== Glycohyodeoxycholic acid ==

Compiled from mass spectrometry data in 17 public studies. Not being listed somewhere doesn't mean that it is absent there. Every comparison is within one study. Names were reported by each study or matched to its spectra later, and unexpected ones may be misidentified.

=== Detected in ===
blood serum (Homo sapiens) | 4 studies
blood plasma (Rattus norvegicus) | 3 studies
liver (Mus musculus) | 2 studies
feces (Mus musculus) | 2 studies
colon mucosa (Homo sapiens) | 1 study
feces (Homo sapiens) | 1 study
blood plasma (Macaca mulatta) | 1 study
gut contents (Mus musculus) | 1 study
blood plasma (Mus musculus) | 1 study
right ventricle (Rattus norvegicus) | 1 study
lung (Rattus norvegicus) | 1 study
liver (Rattus norvegicus) | 1 study
brown adipose tissue (Rattus norvegicus) | 1 study
kidney (Rattus norvegicus) | 1 study
heart (Rattus norvegicus) | 1 study

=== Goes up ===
human feces; colorectal adenoma vs healthy controls: 2.8-fold (n=30)